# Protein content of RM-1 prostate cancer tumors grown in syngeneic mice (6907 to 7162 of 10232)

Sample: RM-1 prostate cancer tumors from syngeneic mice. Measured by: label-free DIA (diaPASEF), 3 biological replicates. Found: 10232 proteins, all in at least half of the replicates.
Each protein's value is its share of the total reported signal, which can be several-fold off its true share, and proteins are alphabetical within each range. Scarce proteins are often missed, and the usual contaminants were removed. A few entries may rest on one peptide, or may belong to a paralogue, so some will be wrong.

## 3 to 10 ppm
Monoacylglycerol lipase ABHD2 (Abhd2)
Angiotensin-converting enzyme (Ace)
Adenylate cyclase type 5 (Adcy5)
Adenylate cyclase type 7 (Adcy7)
Adenylate cyclase type 9 (Adcy9)
Adhesion G protein-coupled receptor A2 (Adgra2)
Adhesion G protein-coupled receptor A3 (Adgra3)
Hydroxyacid-oxoacid transhydrogenase, mitochondrial (Adhfe1)
AF4/FMR2 family member 4 (Aff4)
RAC-gamma serine/threonine-protein kinase (Akt3)
5-aminolevulinate synthase, non-specific, mitochondrial (Alas1)
AMMECR1-like protein (Ammecr1l)
Serine/threonine-protein phosphatase 6 regulatory ankyrin repeat subunit B (Ankrd44)
Apolipoprotein B-100 (Apob)
Aprataxin (Aptx)
Rho guanine nucleotide exchange factor 28 (Arhgef28)
Armadillo repeat-containing protein 5 (Armc5)
Ankyrin repeat and SOCS box protein 6 (Asb6)
Cyclic AMP-dependent transcription factor ATF-6 beta (Atf6b)
Autophagy-related protein 13 (Atg13)
Autophagy-related protein 9A (Atg9a)
Small ribosomal subunit protein mS38 (Aurkaip1)
Beta-1,4-galactosyltransferase 3 (B4galt3)
Transcription regulator protein BACH1 (Bach1)
BAG family molecular chaperone regulator 4 (Bag4)
Protein BANP (Banp)
Bcl-2-like protein 11 (Bcl2l11)
Zinc finger protein basonuclin-1 (Bnc1)
BolA-like protein 3 (Bola3)
Transcription factor IIIB 90 kDa subunit (Brf1)
18S rRNA (guanine-N(7))-methyltransferase (Bud23)
Complement C1r-A subcomponent (C1ra)
Coiled-coil domain-containing protein 77 (Ccdc77)
Protein Daple (Ccdc88c)
CCN family member 1 (Ccn1)
B-lymphocyte antigen CD19 (Cd19)
CMRF35-like molecule 8 (Cd300a)
Cell division cycle protein 20 homolog (Cdc20)
Cell division control protein 45 homolog (Cdc45)
Sororin (Cdca5)
Cyclin-dependent kinase 19 (Cdk19)
Cardiac-enriched FHL2-interacting protein (CEFIP)
Cadherin EGF LAG seven-pass G-type receptor 3 (Celsr3)
Centromere protein H (Cenph)
Centrosomal protein of 85 kDa (Cep85)
Cilia- and flagella-associated protein 298 (Cfap298)
Chromodomain-helicase-DNA-binding protein 5 (Chd5)
Rab proteins geranylgeranyltransferase component A 2 (Chml)
Cytosolic iron-sulfur assembly component 2A (Ciao2a)
Calcium and integrin-binding protein 1 (Cib1)
Cyclin-dependent kinase 2-interacting protein (Cinp)
Cytoskeleton-associated protein 2 (Ckap2)
H(+)/Cl(-) exchange transporter 3 (Clcn3)
C-type lectin domain family 6 member A (Clec6a)
Protein CLN8 (Cln8)
CCR4-NOT transcription complex subunit 4 (Cnot4)
Cytochrome c oxidase assembly factor 8 (Coa8)
Coronin-2B (Coro2b)
Cytochrome c oxidase copper chaperone (Cox17)
Cysteine-rich PDZ-binding protein (Cript)
Lambda-crystallin homolog (Cryl1)
Casein kinase I isoform gamma-1 (Csnk1g1)
Leydig cell tumor 10 kDa protein homolog (D8Ertd738e)
DDB1- and CUL4-associated factor 6 (Dcaf6)
Deoxycytidylate deaminase (Dctd)
Protein DENND6A (Dennd6a)
Deubiquitinase DESI2 (Desi2)
Putative pre-mRNA-splicing factor ATP-dependent RNA helicase DHX32 (Dhx32)
DnaJ homolog subfamily B member 9 (Dnajb9)
Docking protein 3 (Dok3)
Dermatan-sulfate epimerase (Dse)
Dual specificity protein phosphatase 22 (Dusp22)
Segment polarity protein dishevelled homolog DVL-3 (Dvl3)
Eosinophil peroxidase (Epx)
DNA excision repair protein ERCC-1 (Ercc1)
Exostosin-1 (Ext1)
Coagulation factor XII (F12)
40-kDa huntingtin-associated protein (F8a1)
Fatty acid desaturase 3 (Fads3)
Prolyl endopeptidase FAP (Fap)
F-box only protein 33 (Fbxo33)
F-box/SPRY domain-containing protein 1 (Fbxo45)
Protein FosB (Fosb)
Forkhead box protein G1 (Foxg1)
Formyl peptide receptor 2 (Fpr2)
Glutamyl-tRNA(Gln) amidotransferase subunit C, mitochondrial (Gatc)
Gametogenetin-binding protein 2 (Ggnbp2)
RAB6-interacting golgin (Gorab)
Integral membrane protein GPR180 (Gpr180)
G-protein-signaling modulator 2 (Gpsm2)
General transcription factor IIH subunit 1 (Gtf2h1)
GTP-binding protein 2 (Gtpbp2)
5-taurinomethyluridine-[tRNA] synthase subunit GTPB3, mitochondrial (Gtpbp3)
H-2 class II histocompatibility antigen, E-B beta chain (H2-Eb1)
HAUS augmin-like complex subunit 2 (Haus2)
Hemoglobin subunit beta-H1 (Hbb-bh1)
Polyamine deacetylase HDAC10 (Hdac10)
E3 ISG15--protein ligase Herc6 (Herc6)
Hypoxia-inducible factor 1-alpha inhibitor (Hif1an)
Hemicentin-1 (Hmcn1)
High mobility group protein B3 (Hmgb3)
Histamine N-methyltransferase (Hnmt)
Hydrocephalus-inducing protein (Hydin)
DNA-binding protein inhibitor ID-1 (Id1)
Inositol-trisphosphate 3-kinase C (Itpkc)
Inositol 1,4,5-trisphosphate receptor-interacting protein-like 1 (Itpripl1)
Tyrosine-protein kinase JAK3 (Jak3)
Josephin-2 (Josd2)
Kalirin (Kalrn)
KAT8 regulatory NSL complex subunit 3 (Kansl3)
Katanin p60 ATPase-containing subunit A-like 1 (Katnal1)
Voltage-gated potassium channel subunit beta-2 (Kcnab2)
Lysine-specific demethylase 5B (Kdm5b)
Krueppel-like factor 12 (Klf12)
Outer kinetochore KNL1 complex subunit KNL1 (Knl1)
LIM and cysteine-rich domains protein 1 (Lmcd1)
LIM domain transcription factor LMO4 (Lmo4)
Leucine-rich repeat-containing protein 7 (Lrrc7)
Volume-regulated anion channel subunit LRRC8B (Lrrc8b)
Volume-regulated anion channel subunit LRRC8E (Lrrc8e)
Lysosomal enzyme trafficking factor (Lyset)
Leucine zipper putative tumor suppressor 2 (Lzts2)
Macrophage immunometabolism regulator (Macir)
Mitotic spindle assembly checkpoint protein MAD2B (Mad2l2)
MAP kinase-activating death domain protein (Madd)
Mucosa-associated lymphoid tissue lymphoma translocation protein 1 homolog (Malt1)
Mitogen-activated protein kinase 11 (Mapk11)
Mannose-binding protein C (Mbl2)
Mast cell-expressed membrane protein 1 (Mcemp1)
Mediator of RNA polymerase II transcription subunit 6 (Med6)
tRNA N(3)-cytidine methyltransferase METTL2 (Mettl2)
Major facilitator superfamily domain-containing protein 3 (Mfsd3)
Midnolin (Midn)
Misshapen-like kinase 1 (Mink1)
72 kDa type IV collagenase (Mmp2)
MAGUK p55 subfamily member 2 (Mpp2)
Bifunctional methylenetetrahydrofolate dehydrogenase/cyclohydrolase 2, mitochondrial (Mthfd2l)
Mitochondrial translation release factor in rescue (Mtrfr)
N-alpha-acetyltransferase 38, NatC auxiliary subunit (Naa38)
Nicotinate phosphoribosyltransferase (Naprt)
Nexilin (Nexn)
Merlin (Nf2)
NF-kappa-B inhibitor beta (Nfkbib)
Ninein (Nin)
Magnesium transporter NIPA1 (Nipa1)
Nocturnin (Noct)
NOP protein chaperone 1 (Nopchap1)
GATOR1 complex protein NPRL3 (Nprl3)
NAD-capped RNA hydrolase NUDT12 (Nudt12)
ORC ubiquitin ligase 1 (Obi1)
5-oxoprolinase (Oplah)
Origin recognition complex subunit 1 (Orc1)
Origin recognition complex subunit 6 (Orc6)
Oxysterol-binding protein 2 (Osbp2)
Ig kappa chain V-V region HP R16.7 (P01644)
Ig heavy chain V region MOPC 104E (P01756)
Platelet-activating factor acetylhydrolase 2, cytoplasmic (Pafah2)
Gamma-parvin (Parvg)
PDZ and LIM domain protein 4 (Pdlim4)
Period circadian protein homolog 1 (Per1)
N-acetylmuramoyl-L-alanine amidase (Pglyrp2)
Phosphoglucomutase-like protein 5 (Pgm5)
1-phosphatidylinositol 4,5-bisphosphate phosphodiesterase beta-1 (Plcb1)
Pleckstrin homology domain-containing family A member 3 (Plekha3)
Polyisoprenoid diphosphate/phosphate phosphohydrolase PLPP6 (Plpp6)
Patatin-like phospholipase domain-containing protein 7 (Pnpla7)
DNA polymerase epsilon subunit 4 (Pole4)
Prostamide/prostaglandin F synthase (Prxl2b)
Homologous-pairing protein 2 homolog (Psmc3ip)
Prostacyclin synthase (Ptgis)
Receptor-type tyrosine-protein phosphatase mu (Ptprm)
PWWP domain-containing protein 2B (Pwwp2b)
Uncharacterized protein C3orf38 homolog (Q3TTL0)
Coiled-coil domain-containing protein R3HCC1L (R3hcc1l)
Ras-related protein Rab-27B (Rab27b)
Ras-related protein Rab-30 (Rab30)
Ras-related protein Rab-3B (Rab3b)
Ran guanine nucleotide release factor (Rangrf)
All-trans-retinol 13,14-reductase (Retsat)
Required for excision 1-B domain-containing protein (Rex1bd)
DNA-binding protein Rfx5 (Rfx5)
Required for meiotic nuclear division protein 1 homolog (Rmnd1)
Ribonuclease H2 subunit C (Rnaseh2c)
Rho-related GTP-binding protein RhoE (Rnd3)
Ras-responsive element-binding protein 1 (Rreb1)
Replication termination factor 2 (Rtf2)
Sterile alpha motif domain-containing protein 1 (Samd1)
Sterol regulatory element-binding protein cleavage-activating protein (Scap)
Protein-associating with the carboxyl-terminal domain of ezrin (Scyl3)
Succinate dehydrogenase assembly factor 1, mitochondrial (Sdhaf1)
Shiftless antiviral inhibitor of ribosomal frameshifting protein homolog (Shfl)
Protein Shroom4 (Shroom4)
Serine/threonine-protein kinase SIK2 (Sik2)
NAD-dependent protein deacetylase sirtuin-1 (Sirt1)
Ski oncogene (Ski)
Natural resistance-associated macrophage protein 2 (Slc11a2)
Reduced folate transporter (Slc19a1)
Solute carrier family 25 member 44 (Slc25a44)
Glucose-6-phosphate exchanger SLC37A2 (Slc37a2)
Sodium-driven chloride bicarbonate exchanger (Slc4a10)
Small integral membrane protein 14 (Smim14)
Small integral membrane protein 20 (Smim20)
E3 ubiquitin-protein ligase SMURF2 (Smurf2)
Sorting nexin-8 (Snx8)
Extracellular superoxide dismutase [Cu-Zn] (Sod3)
Transcription factor PU.1 (Spi1)
Spondin-1 (Spon1)
Sprouty-related, EVH1 domain-containing protein 1 (Spred1)
Serum response factor-binding protein 1 (Srfbp1)
Signal transducer and activator of transcription 5A (Stat5a)
Serine/threonine-protein kinase STK11 (Stk11)
Syntaxin-3 (Stx3)
SUN domain-containing ossification factor (Suco)
KICSTOR complex protein SZT2 (Szt2)
Transcriptional adapter 1 (Tada1)
TBC1 domain family member 2A (Tbc1d2)
TBC1 domain family member 4 (Tbc1d4)
TBC1 domain family member 9 (Tbc1d9)
TATA-box-binding protein (Tbp)
Transcription factor 7-like 2 (Tcf7l2)
Tudor and KH domain-containing protein (Tdrkh)
Poly(A) RNA polymerase GLD2 (Tent2)
Toll-like receptor 2 (Tlr2)
Toll-like receptor 7 (Tlr7)
Protein TMED8 (Tmed8)
Transmembrane protein 104 (Tmem104)
Transmembrane protein 242 (Tmem242)
Transmembrane protein 50A (Tmem50a)
Meckelin (Tmem67)
Proton-transporting V-type ATPase complex assembly regulator TMEM9 (Tmem9)
Tumor necrosis factor ligand superfamily member 9 (Tnfsf9)
Activated CDC42 kinase 1 (Tnk2)
Trafficking protein particle complex subunit 10 (Trappc10)
Tripartite motif-containing protein 54 (Trim54)
tRNA selenocysteine 1-associated protein 1 (Trnau1ap)
Transient receptor potential cation channel subfamily V member 4 (Trpv4)
Tsukushi (Tsku)
Tetratricopeptide repeat protein 19, mitochondrial (Ttc19)
Thioredoxin reductase 3 (Txnrd3)
Non-receptor tyrosine-protein kinase TYK2 (Tyk2)
tRNA wybutosine-synthesizing protein 5 (Tyw5)
Ubiquitin domain-containing protein 1 (Ubtd1)
Vesicle-associated membrane protein 5 (Vamp5)
Visinin-like protein 1 (Vsnl1/Hpcal4)
WD repeat-containing protein 76 (Wdr76)
DNA repair protein complementing XP-A cells homolog (Xpa)
rRNA N(6)-adenosine-methyltransferase ZCCHC4 (Zcchc4)
Palmitoyltransferase ZDHHC3 (Zdhhc3)
AN1-type zinc finger protein 1 (Zfand1)
mRNA decay activator protein ZFP36L1 (Zfp36l1)
Zinc finger protein 57 (Zfp57)
Zinc fingers and homeoboxes protein 1 (Zhx1)
Zinc finger matrin-type protein 3 (Zmat3)
Zinc finger protein 131 (Znf131)
Zinc finger protein 280C (Znf280c)
Zinc finger protein 281 (Znf281)